## Proteins of the kidney in wild-type Dahl salt-sensitive rats (1 to 383 of 7277)

Kidneys were taken from Dahl salt-sensitive rats, a strain prone to salt-induced hypertension and chronic kidney disease. These animals have both copies of Mlycd, the gene for malonyl-CoA decarboxylase, which breaks down malonyl-CoA and so influences fatty acid oxidation and lysine malonylation of proteins. They serve as the wild-type comparison for rats lacking one copy of the gene.

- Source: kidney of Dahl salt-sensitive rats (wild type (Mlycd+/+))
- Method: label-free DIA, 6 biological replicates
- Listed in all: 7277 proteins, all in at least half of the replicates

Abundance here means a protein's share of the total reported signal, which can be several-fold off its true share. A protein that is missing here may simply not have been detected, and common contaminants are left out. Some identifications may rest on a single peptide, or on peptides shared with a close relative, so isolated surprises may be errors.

1. Atp5f1a (ATP synthase F(1) complex subunit alpha, mitochondrial)	2.7%
2. P02761 (Major urinary protein)	1.8%
3. Atp5f1b (ATP synthase F(1) complex catalytic subunit beta, mitochondrial)	1.6%
4. Hbb (Hemoglobin subunit beta-1)	1.4%
5. Aldob (Fructose-bisphosphate aldolase B)	1.1%
6. Actg1 (Actin, cytoplasmic 2)	1.1%
7. Slc25a5 (ADP/ATP translocase 2)	0.97%
8. H4f3 (H1.3 linker histone, cluster member)	0.88%
9. Alb (Albumin)	0.81%
10. Akr1a1 (Aldo-keto reductase family 1 member A1)	0.76%
11. Aldh6a1 (Methylmalonate-semialdehyde/malonate-semialdehyde dehydrogenase [acylating], mitochondrial)	0.74%
12. H4c2 (Histone H4)	0.69%
13. Glud1 (Glutamate dehydrogenase 1, mitochondrial)	0.66%
14. Aco2 (Aconitate hydratase, mitochondrial)	0.63%
15. Ass1 (Argininosuccinate synthase)	0.59%
16. Atp1a1 (Sodium/potassium-transporting ATPase subunit alpha-1)	0.59%
17. Lyz1 (Lysozyme C-1)	0.58%
18. Eef1a1 (Elongation factor 1-alpha 1)	0.58%
19. Gapdh (Glyceraldehyde-3-phosphate dehydrogenase)	0.57%
20. Mdh1 (Malate dehydrogenase, cytoplasmic)	0.54%
21. Cox5a (Cytochrome c oxidase subunit 5A, mitochondrial)	0.52%
22. Gatm (Glycine amidinotransferase, mitochondrial)	0.5%
23. Rdx (Radixin)	0.5%
24. Etfb (Electron transfer flavoprotein subunit beta)	0.5%
25. Hsp90ab1 (Heat shock protein HSP 90-beta)	0.49%
26. Hspd1 (60 kDa heat shock protein, mitochondrial)	0.49%
27. Tst (Thiosulfate sulfurtransferase)	0.45%
28. Gsta1 (Glutathione S-transferase alpha-1)	0.42%
29. Q00715 (Histone H2B type 1)	0.42%
30. Hba1 (Hemoglobin subunit alpha-1/2)	0.41%
31. Ppia (Peptidyl-prolyl cis-trans isomerase A)	0.41%
32. Cpq (Carboxypeptidase Q)	0.4%
33. Sod1 (Superoxide dismutase [Cu-Zn])	0.4%
34. Tpm2 (Tropomyosin beta chain)	0.39%
35. Hao2 (2-Hydroxyacid oxidase 2)	0.38%
36. Eno1 (Alpha-enolase)	0.38%
37. Cox4i1 (Cytochrome c oxidase subunit 4 isoform 1, mitochondrial)	0.38%
38. Calb1 (Calbindin)	0.38%
39. Cycs (Cytochrome c, somatic)	0.37%
40. Pc (Pyruvate carboxylase, mitochondrial)	0.36%
41. Aldh2 (Aldehyde dehydrogenase, mitochondrial)	0.35%
42. Acadm (Medium-chain specific acyl-CoA dehydrogenase, mitochondrial)	0.33%
43. Rida (2-iminobutanoate/2-iminopropanoate deaminase)	0.33%
44. Prdx1 (Peroxiredoxin-1)	0.33%
45. Pter (N-acetyltaurine hydrolase)	0.32%
46. Hspa8 (Heat shock cognate 71 kDa protein)	0.32%
47. Lman2 (Lectin, mannose-binding 2)	0.32%
48. Cat (Catalase)	0.31%
49. Ldhb (L-lactate dehydrogenase B chain)	0.31%
50. Idh2 (Isocitrate dehydrogenase [NADP], mitochondrial)	0.31%
51. Ak4 (Adenylate kinase 4, mitochondrial)	0.31%
52. Acat1 (Acetyl-CoA acetyltransferase, mitochondrial)	0.29%
53. Pgk1 (Phosphoglycerate kinase 1)	0.29%
54. Lrp2 (Low-density lipoprotein receptor-related protein 2)	0.29%
55. Fbp1 (Fructose-1,6-bisphosphatase 1)	0.28%
56. Atp5pb (ATP synthase peripheral stalk subunit b, mitochondrial)	0.27%
57. Tuba1a (Tubulin alpha-1A chain)	0.27%
58. Nherf1 (Na(+)/H(+) exchange regulatory cofactor NHE-RF1)	0.27%
59. Ca2 (Carbonic anhydrase 2)	0.27%
60. Pebp1 (Phosphatidylethanolamine-binding protein 1)	0.26%
61. Ddah1 (N(G),N(G)-dimethylarginine dimethylaminohydrolase 1)	0.26%
62. Atp5mf (ATP synthase F(0) complex subunit f, mitochondrial)	0.26%
63. Pyroxd2 (Pyridine nucleotide-disulfide oxidoreductase domain-containing protein 2)	0.25%
64. Acaa2 (3-ketoacyl-CoA thiolase, mitochondrial)	0.24%
65. Got2 (Aspartate aminotransferase, mitochondrial)	0.24%
66. Ggt1 (Glutathione hydrolase 1 proenzyme)	0.23%
67. Pdzk1 (Na(+)/H(+) exchange regulatory cofactor NHE-RF3)	0.23%
68. Pdhb (Pyruvate dehydrogenase E1 component subunit beta, mitochondrial)	0.23%
69. Idh1 (Isocitrate dehydrogenase [NADP] cytoplasmic)	0.23%
70. H2aj (Histone H2A.J)	0.22%
71. Agxt2 (Alanine--glyoxylate aminotransferase 2, mitochondrial)	0.22%
72. Aldh7a1 (Alpha-aminoadipic semialdehyde dehydrogenase)	0.22%
73. Pck1 (Phosphoenolpyruvate carboxykinase, cytosolic [GTP])	0.22%
74. Cox6c2 (Cytochrome c oxidase subunit 6C-2)	0.21%
75. Gsta3 (Glutathione S-transferase alpha-3)	0.21%
76. Rab11b (Ras-related protein Rab-11B)	0.21%
77. Fabp3 (Fatty acid-binding protein, heart)	0.21%
78. Sord (Sorbitol dehydrogenase)	0.21%
79. Mdh2 (Malate dehydrogenase, mitochondrial)	0.21%
80. Pah (Phenylalanine-4-hydroxylase)	0.2%
81. Sucla2 (Succinate--CoA ligase [ADP-forming] subunit beta, mitochondrial)	0.2%
82. H3-3b (Histone H3.3)	0.2%
83. Glyat (Glycine N-acyltransferase)	0.19%
84. Acsm2 (Acyl-coenzyme A synthetase ACSM2, mitochondrial)	0.19%
85. Sult1c2 (Sulfotransferase 1C2)	0.19%
86. Nnt (NAD(P) transhydrogenase, mitochondrial)	0.19%
87. Ak2 (Adenylate kinase 2, mitochondrial)	0.19%
88. Cyp4a2 (Cytochrome P450 4A2)	0.19%
89. Vdac2 (Non-selective voltage-gated ion channel VDAC2)	0.18%
90. Tkfc (Triokinase/FMN cyclase)	0.18%
91. Dlst (Dihydrolipoyllysine-residue succinyltransferase component of 2-oxoglutarate dehydrogenase complex, mitochondrial)	0.18%
92. Q5U2Q3 (Ester hydrolase C11orf54 homolog)	0.18%
93. Atp6v1e1 (V-type proton ATPase subunit E 1)	0.18%
94. Uqcrc1 (Cytochrome b-c1 complex subunit 1, mitochondrial)	0.18%
95. A0A8I6ABQ0	0.18%
96. Hspe1 (10 kDa heat shock protein, mitochondrial)	0.18%
97. Ttr (Transthyretin)	0.18%
98. Dao (D-amino-acid oxidase)	0.18%
99. Hadh (Hydroxyacyl-coenzyme A dehydrogenase, mitochondrial)	0.18%
100. Ywhaz (14-3-3 protein zeta/delta)	0.18%
101. Vdac1 (Non-selective voltage-gated ion channel VDAC1)	0.17%
102. Gpx1 (Glutathione peroxidase 1)	0.17%
103. Tubb4b (Tubulin beta-4B chain)	0.17%
104. Hsp90b1 (Endoplasmin)	0.17%
105. Gpx3 (Glutathione peroxidase 3)	0.17%
106. Aqp1 (Aquaporin-1)	0.17%
107. Calm1/Calm2/Calm3 (Calmodulin-1)	0.17%
108. Aldoa (Fructose-bisphosphate aldolase A)	0.17%
109. Slc25a11 (Mitochondrial 2-oxoglutarate/malate carrier protein)	0.17%
110. Dld (Dihydrolipoyl dehydrogenase, mitochondrial)	0.17%
111. Rpl7 (Large ribosomal subunit protein uL30)	0.16%
112. Mt-co2 (Cytochrome c oxidase subunit 2)	0.16%
113. Suclg2 (Succinate--CoA ligase [GDP-forming] subunit beta, mitochondrial)	0.16%
114. Uqcrfs1 (Cytochrome b-c1 complex subunit Rieske, mitochondrial)	0.16%
115. Cryl1 (Lambda-crystallin homolog)	0.16%
116. Aldh8a1 (2-aminomuconic semialdehyde dehydrogenase)	0.16%
117. Rlc-a (Myosin regulatory light chain RLC-A)	0.16%
118. Cndp2 (Cytosolic non-specific dipeptidase)	0.16%
119. Nme2 (Nucleoside diphosphate kinase B)	0.16%
120. Pcbd1 (Pterin-4-alpha-carbinolamine dehydratase)	0.16%
121. Tf (Serotransferrin)	0.16%
122. Slc25a4 (ADP/ATP translocase 1)	0.16%
123. Amot (Angiomotin)	0.16%
124. Atp5po (ATP synthase peripheral stalk subunit OSCP, mitochondrial)	0.16%
125. Acy3 (N-acyl-aromatic-L-amino acid amidohydrolase (carboxylate-forming))	0.16%
126. Actn4 (Alpha-actinin-4)	0.15%
127. Rps18 (Small ribosomal subunit protein uS13)	0.15%
128. Ivd (Isovaleryl-CoA dehydrogenase, mitochondrial)	0.15%
129. Hspa9 (Stress-70 protein, mitochondrial)	0.15%
130. Myh9 (Myosin-9)	0.15%
131. Aldh4a1 (Delta-1-pyrroline-5-carboxylate dehydrogenase, mitochondrial)	0.15%
132. Mgam (Maltase-glucoamylase 2)	0.15%
133. Slc25a10 (Mitochondrial dicarboxylate carrier)	0.15%
134. Atp5pd (ATP synthase peripheral stalk subunit d, mitochondrial)	0.15%
135. Cotl1 (Coactosin-like protein)	0.15%
136. Comt (Catechol O-methyltransferase)	0.15%
137. Tkt (Transketolase)	0.15%
138. Pkml1 (Pyruvate kinase)	0.15%
139. Sdhb (Succinate dehydrogenase [ubiquinone] iron-sulfur subunit, mitochondrial)	0.15%
140. Prdx4 (Peroxiredoxin-4)	0.14%
141. Dab2 (Disabled homolog 2)	0.14%
142. Idh3a (Isocitrate dehydrogenase [NAD] subunit alpha, mitochondrial)	0.14%
143. Rps25 (Small ribosomal subunit protein eS25)	0.14%
144. Hpd (4-hydroxyphenylpyruvate dioxygenase)	0.14%
145. Adh1 (Alcohol dehydrogenase 1)	0.14%
146. Pdia3 (Protein disulfide-isomerase A3)	0.14%
147. Hsd17b10 (3-hydroxyacyl-CoA dehydrogenase type-2)	0.14%
148. Ndufs1 (NADH-ubiquinone oxidoreductase 75 kDa subunit, mitochondrial)	0.14%
149. Aco1 (Cytoplasmic aconitate hydratase)	0.14%
150. Oxct1 (Succinyl-CoA:3-ketoacid coenzyme A transferase 1, mitochondrial)	0.14%
151. Prdx6 (Peroxiredoxin-6)	0.13%
152. Aldh9a1 (4-trimethylaminobutyraldehyde dehydrogenase)	0.13%
153. A0A8I6A2W7	0.13%
154. Hsp90aa1 (Heat shock protein HSP 90-alpha)	0.13%
155. Acy1a (Aminoacylase-1A)	0.13%
156. Nit2 (Omega-amidase NIT2)	0.13%
157. Anxa5 (Annexin A5)	0.13%
158. Atp5f1c (ATP synthase F(1) complex subunit gamma, mitochondrial)	0.13%
159. Calr (Calreticulin)	0.13%
160. Rps3 (Small ribosomal subunit protein uS3)	0.13%
161. Cryz (Quinone oxidoreductase)	0.13%
162. Ldha (L-lactate dehydrogenase A chain)	0.13%
163. Ahcy (Adenosylhomocysteinase)	0.13%
164. Eef2 (Elongation factor 2)	0.13%
165. Got1 (Aspartate aminotransferase, cytoplasmic)	0.13%
166. Chdh (Choline dehydrogenase, mitochondrial)	0.13%
167. Dbi (Acyl-CoA-binding protein)	0.13%
168. Vcp (Transitional endoplasmic reticulum ATPase)	0.13%
169. Cltc (Clathrin heavy chain 1)	0.13%
170. Prdx2 (Peroxiredoxin-2)	0.12%
171. Amacr (Alpha-methylacyl-CoA racemase)	0.12%
172. Ctsa (Carboxypeptidase)	0.12%
173. Dpp4 (Dipeptidyl peptidase 4)	0.12%
174. Aadat (Kynurenine/alpha-aminoadipate aminotransferase, mitochondrial)	0.12%
175. Asl (Argininosuccinate lyase)	0.12%
176. Sdha (Succinate dehydrogenase [ubiquinone] flavoprotein subunit, mitochondrial)	0.12%
177. Rps9 (Small ribosomal subunit protein uS4)	0.12%
178. Rpl13 (Large ribosomal subunit protein eL13)	0.12%
179. Uqcrb (Cytochrome b-c1 complex subunit 7)	0.12%
180. Lmna (Prelamin-A/C)	0.12%
181. Hadhb (Trifunctional enzyme subunit beta, mitochondrial)	0.12%
182. Hsd17b4 (Peroxisomal multifunctional enzyme type 2)	0.12%
183. Cyc1 (Cytochrome c-1)	0.12%
184. Atp6v1a (V-type proton ATPase catalytic subunit A)	0.12%
185. Atp5me (ATP synthase F(0) complex subunit e, mitochondrial)	0.12%
186. Prdx5 (Peroxiredoxin-5, mitochondrial)	0.12%
187. Decr1 (2,4-dienoyl-CoA reductase [(3E)-enoyl-CoA-producing], mitochondrial)	0.12%
188. Mthfd1 (C-1-tetrahydrofolate synthase, cytoplasmic)	0.12%
189. Tmlhe (Trimethyllysine dioxygenase, mitochondrial)	0.12%
190. Serpina1 (Alpha-1-antiproteinase)	0.11%
191. Txn (Thioredoxin)	0.11%
192. Etfdh (Electron transfer flavoprotein-ubiquinone oxidoreductase, mitochondrial)	0.11%
193. Selenbp1 (Methanethiol oxidase)	0.11%
194. Hnrnpa3 (Heterogeneous nuclear ribonucleoprotein A3)	0.11%
195. Eci1 (Enoyl-CoA delta isomerase 1, mitochondrial)	0.11%
196. Sfxn1 (Sideroflexin-1)	0.11%
197. Sptbn1 (Spectrin beta chain)	0.11%
198. Ces1f (Liver carboxylesterase 1F)	0.11%
199. Iah1 (Isoamyl acetate-hydrolyzing esterase 1 homolog)	0.11%
200. H2az1 (Histone H2A.Z)	0.11%
201. Fah (Fumarylacetoacetase)	0.11%
202. Ndufv1 (NADH dehydrogenase [ubiquinone] flavoprotein 1, mitochondrial)	0.11%
203. Cox5b (Cytochrome c oxidase subunit 5B, mitochondrial)	0.11%
204. Pdha1 (Pyruvate dehydrogenase E1 component subunit alpha, somatic form, mitochondrial)	0.11%
205. Tpm3 (Tropomyosin alpha-3 chain)	0.11%
206. Prdx3 (Thioredoxin-dependent peroxide reductase, mitochondrial)	0.11%
207. Hnrnpa2b1 (Heterogeneous nuclear ribonucleoproteins A2/B1)	0.11%
208. Grhpr (Glyoxylate reductase/hydroxypyruvate reductase)	0.11%
209. Vim (Vimentin)	0.1%
210. B2RZD6	0.1%
211. Phb2 (Prohibitin-2)	0.1%
212. Tuba4a (Tubulin alpha-4A chain)	0.099%
213. Tufm (Elongation factor Tu, mitochondrial)	0.099%
214. Tgm2 (Protein-glutamine gamma-glutamyltransferase 2)	0.098%
215. Gdi2 (Rab GDP dissociation inhibitor beta)	0.098%
216. Ezr (Ezrin)	0.098%
217. St13 (Hsc70-interacting protein)	0.098%
218. Hexb (Beta-hexosaminidase subunit beta)	0.096%
219. Fh (Fumarate hydratase, mitochondrial)	0.095%
220. Ambp (Protein AMBP)	0.095%
221. Kyat1 (Kynurenine--oxoglutarate transaminase 1)	0.095%
222. Hadha (Trifunctional enzyme subunit alpha, mitochondrial)	0.095%
223. Pbld (Phenazine biosynthesis-like domain-containing protein)	0.095%
224. Gm2a (Ganglioside GM2 activator)	0.094%
225. Atp6v1b1 (Vacuolar proton pump subunit B)	0.094%
226. Acot2 (Acyl-coenzyme A thioesterase 2, mitochondrial)	0.094%
227. Dlat (Dihydrolipoyllysine-residue acetyltransferase component of pyruvate dehydrogenase complex, mitochondrial)	0.093%
228. P4hb (Protein disulfide-isomerase)	0.093%
229. Dmgdh (Dimethylglycine dehydrogenase, mitochondrial)	0.092%
230. Slc25a13 (Electrogenic aspartate/glutamate antiporter SLC25A13, mitochondrial)	0.092%
231. Ndufs3 (NADH dehydrogenase [ubiquinone] iron-sulfur protein 3, mitochondrial)	0.092%
232. Sptan1 (Spectrin alpha chain, non-erythrocytic 1)	0.092%
233. Hint2 (Histidine triad nucleotide binding protein 2)	0.091%
234. Cs (Citrate synthase, mitochondrial)	0.091%
235. H1-1 (Histone H1.1)	0.091%
236. Ndufv2 (NADH dehydrogenase [ubiquinone] flavoprotein 2, mitochondrial)	0.09%
237. Abhd14b (Putative protein-lysine deacylase ABHD14B)	0.09%
238. A0A8I6AHX1	0.089%
239. Clta (Clathrin light chain A)	0.088%
240. Etfa (Electron transfer flavoprotein subunit alpha, mitochondrial)	0.088%
241. Rpl27a (Large ribosomal subunit protein uL15)	0.087%
242. Uqcrc2 (Cytochrome b-c1 complex subunit 2, mitochondrial)	0.087%
243. Gsta4 (Glutathione S-transferase alpha-4)	0.086%
244. B0BNJ4	0.086%
245. Ahnak (AHNAK nucleoprotein)	0.086%
246. Acadl (Long-chain specific acyl-CoA dehydrogenase, mitochondrial)	0.086%
247. Shmt2 (Serine hydroxymethyltransferase)	0.085%
248. Atp1b1 (Sodium/potassium-transporting ATPase subunit beta-1)	0.085%
249. Clic1 (Chloride intracellular channel protein 1)	0.085%
250. ENSRNOG00000070725 (Tubulin alpha chain)	0.085%
251. Scpep1 (Retinoid-inducible serine carboxypeptidase)	0.085%
252. Hint1 (Adenosine 5'-monophosphoramidase HINT1)	0.084%
253. Cyp2c23 (Cytochrome P450 2C23)	0.083%
254. Gpi (Glucose-6-phosphate isomerase)	0.083%
255. Cfl1 (Cofilin-1)	0.083%
256. Enpep (Glutamyl aminopeptidase)	0.082%
257. Pgam1 (Phosphoglycerate mutase 1)	0.082%
258. Macroh2a1 (Core histone macro-H2A.1)	0.081%
259. B5DFA0	0.081%
260. Rpsa (Small ribosomal subunit protein uS2)	0.081%
261. Pecr (Peroxisomal trans-2-enoyl-CoA reductase)	0.081%
262. Msra (Mitochondrial peptide methionine sulfoxide reductase)	0.08%
263. Pfn1 (Profilin-1)	0.08%
264. Dpep1 (Dipeptidase 1)	0.079%
265. Psme1 (Proteasome activator complex subunit 1)	0.079%
266. Atp6v1d (V-type proton ATPase subunit D)	0.079%
267. Hnrnpk (Heterogeneous nuclear ribonucleoprotein K)	0.079%
268. Amt (Aminomethyltransferase)	0.079%
269. Rab7a (Ras-related protein Rab-7a)	0.079%
270. Atp6v0a4 (V-type proton ATPase subunit a)	0.077%
271. Gcdh (Glutaryl-CoA dehydrogenase, mitochondrial)	0.077%
272. Anxa1 (Annexin A1)	0.077%
273. Ndufa9 (NADH dehydrogenase [ubiquinone] 1 alpha subcomplex subunit 9, mitochondrial)	0.077%
274. Rpl6 (Large ribosomal subunit protein eL6)	0.075%
275. Atp5pf (ATP synthase peripheral stalk subunit F6, mitochondrial)	0.075%
276. Hspa5 (Endoplasmic reticulum chaperone BiP)	0.075%
277. Oat (Ornithine aminotransferase, mitochondrial)	0.074%
278. Aldh1a1 (Aldehyde dehydrogenase 1A1)	0.074%
279. Rps20 (Small ribosomal subunit protein uS10)	0.074%
280. Snx3 (Sorting nexin-3)	0.074%
281. Phgdh (D-3-phosphoglycerate dehydrogenase)	0.073%
282. Ywhaq (14-3-3 protein theta)	0.073%
283. Hykk (Hydroxylysine kinase)	0.073%
284. Ywhae (14-3-3 protein epsilon)	0.073%
285. Xpnpep1 (Xaa-Pro aminopeptidase 1)	0.073%
286. Gls (Glutaminase kidney isoform, mitochondrial)	0.071%
287. Cmpk1 (UMP-CMP kinase)	0.071%
288. Dpp7 (Dipeptidyl peptidase 2)	0.071%
289. Ndufb10 (NADH dehydrogenase [ubiquinone] 1 beta subcomplex subunit 10)	0.07%
290. A0A8I5ZUJ0	0.07%
291. Rps6 (Small ribosomal subunit protein eS6)	0.07%
292. Rps13 (Small ribosomal subunit protein uS15)	0.07%
293. LOC102550534 (Ubiquitin-like protein FUBI-like)	0.069%
294. Slc25a3 (Solute carrier family 25 member 3)	0.069%
295. Tpi1 (Triosephosphate isomerase)	0.069%
296. A0A0G2JUZ5	0.068%
297. Napsa (Napsin A aspartic peptidase)	0.068%
298. Ggct (gamma-glutamylcyclotransferase)	0.068%
299. Ndufs7 (NADH dehydrogenase [ubiquinone] iron-sulfur protein 7, mitochondrial)	0.068%
300. Ndufa6 (NADH dehydrogenase [ubiquinone] 1 alpha subcomplex subunit 6)	0.068%
301. Fmo1 (Flavin-containing monooxygenase 1)	0.067%
302. Ndufa13 (NADH dehydrogenase [ubiquinone] 1 alpha subcomplex subunit 13)	0.067%
303. D3ZSL2	0.067%
304. Akr7a3 (Aldo-keto reductase family 7 member A3)	0.066%
305. Cyb5a (Cytochrome b5)	0.066%
306. Mpst (3-mercaptopyruvate sulfurtransferase)	0.066%
307. Fxyd2 (Sodium/potassium-transporting ATPase subunit gamma)	0.066%
308. Scp2 (Sterol carrier protein 2)	0.065%
309. Gsto1 (Glutathione S-transferase omega-1)	0.065%
310. Tubb5 (Tubulin beta-5 chain)	0.064%
311. Acadvl (Very long-chain specific acyl-CoA dehydrogenase, mitochondrial)	0.064%
312. Acox1 (Peroxisomal acyl-coenzyme A oxidase 1)	0.064%
313. Slc5a2 (Sodium/glucose cotransporter 2)	0.064%
314. Immt (MICOS complex subunit Mic60)	0.064%
315. Psat1 (Phosphoserine aminotransferase)	0.064%
316. Myh10 (Myosin-10)	0.063%
317. Pepd (Xaa-Pro dipeptidase)	0.063%
318. Cmbl (Carboxymethylenebutenolidase homolog)	0.063%
319. Lap3 (Cytosol aminopeptidase)	0.063%
320. Park7 (Parkinson disease protein 7 homolog)	0.063%
321. Crym (Ketimine reductase mu-crystallin)	0.063%
322. Serpina3l (Serine protease inhibitor A3L)	0.062%
323. Slc3a1 (Amino acid transporter heavy chain SLC3A1)	0.062%
324. Atp6v0d1 (ATPase H+ transporting V0 subunit D1)	0.062%
325. Rpl7a (Large ribosomal subunit protein eL8)	0.062%
326. Msn (Moesin)	0.061%
327. Gstt3 (Glutathione S-transferase, theta 3)	0.061%
328. Rps19 (Small ribosomal subunit protein eS19)	0.061%
329. Ogdh (2-oxoglutarate dehydrogenase complex component E1)	0.061%
330. Apoo (MICOS complex subunit)	0.061%
331. Galm (Galactose mutarotase)	0.061%
332. Pcca (Propionyl-CoA carboxylase alpha chain, mitochondrial)	0.06%
333. Rps15a (Small ribosomal subunit protein uS8)	0.06%
334. Fam151a (Protein FAM151A)	0.06%
335. LOC100911361 (Heterogeneous nuclear ribonucleoprotein A3)	0.06%
336. Rps16 (Small ribosomal subunit protein uS9)	0.06%
337. Ncl (Nucleolin)	0.06%
338. Rack1 (Small ribosomal subunit protein RACK1)	0.059%
339. Taldo1 (Transaldolase)	0.059%
340. Vcl (Vinculin)	0.059%
341. Acsm3 (Acyl-coenzyme A synthetase ACSM3, mitochondrial)	0.059%
342. Fahd1 (Oxaloacetate tautomerase FAHD1, mitochondrial)	0.059%
343. Srsf1 (Serine/arginine-rich splicing factor 1)	0.059%
344. Gnpda1 (Glucosamine-6-phosphate isomerase)	0.058%
345. Thnsl2 (Threonine synthase-like 2)	0.058%
346. Sult1c2a (Sulfotransferase 1C2A)	0.058%
347. H1-5 (Histone H1.5)	0.058%
348. Hprt1 (Hypoxanthine-guanine phosphoribosyltransferase)	0.058%
349. Dhfr (Dihydrofolate reductase)	0.058%
350. Cct8 (T-complex protein 1 subunit theta)	0.057%
351. Mvp (Major vault protein)	0.057%
352. Arf1 (ADP-ribosylation factor 1)	0.057%
353. Bhmt (Betaine--homocysteine S-methyltransferase 1)	0.057%
354. Hsdl2 (Hydroxysteroid dehydrogenase-like protein 2)	0.056%
355. Ppp2r1a (Protein phosphatase 2 scaffold subunit A alpha)	0.056%
356. Ddt (D-dopachrome decarboxylase)	0.055%
357. Ran (GTP-binding nuclear protein Ran)	0.055%
358. Ndufb4 (NADH dehydrogenase [ubiquinone] 1 beta subcomplex subunit 4)	0.055%
359. Rpl11 (Large ribosomal subunit protein uL5)	0.055%
360. Ckb (Creatine kinase B-type)	0.055%
361. Myl3 (Myosin light chain 3)	0.055%
362. Acss1 (Acetyl-coenzyme A synthetase)	0.054%
363. Decr2 (Peroxisomal 2,4-dienoyl-CoA reductase [(3E)-enoyl-CoA-producing])	0.054%
364. Hpx (Hemopexin)	0.054%
365. A0A8I6ASU0	0.054%
366. Ndufs2 (NADH dehydrogenase [ubiquinone] iron-sulfur protein 2, mitochondrial)	0.054%
367. Ak3 (GTP:AMP phosphotransferase AK3, mitochondrial)	0.054%
368. Aifm1 (Apoptosis-inducing factor 1, mitochondrial)	0.053%
369. Col6a1 (Collagen alpha-1(VI) chain)	0.053%
370. Cubn (Cubilin)	0.053%
371. Echs1 (Enoyl-CoA hydratase, mitochondrial)	0.053%
372. Gns (N-acetylglucosamine-6-sulfatase)	0.053%
373. Pgrmc1 (Membrane-associated progesterone receptor component 1)	0.052%
374. Ugdh (UDP-glucose 6-dehydrogenase)	0.052%
375. Rpl27 (Large ribosomal subunit protein eL27)	0.052%
376. Tln1 (Talin 1)	0.052%
377. Xpnpep2 (Xaa-Pro aminopeptidase 2)	0.052%
378. Aldh1l1 (Cytosolic 10-formyltetrahydrofolate dehydrogenase)	0.052%
379. Col6a3 (Collagen alpha-3(VI) chain)	0.051%
380. Stip1 (Stress-induced-phosphoprotein 1)	0.051%
381. Tpm4 (Tropomyosin alpha-4 chain)	0.051%
382. Pabpc1 (Polyadenylate-binding protein 1)	0.05%
383. Rpl9 (Large ribosomal subunit protein uL6)	0.05%

Mitochondrial energy metabolism dominates, with tubular enzymes such as aldolase B, glycine amidinotransferase and argininosuccinate synthase, plus calbindin and the sodium pump. Major urinary protein is made in the liver, filtered by the glomerulus and taken up by the proximal tubule, which explains its high rank in kidney tissue. Hemoglobin and albumin reflect blood in the organ.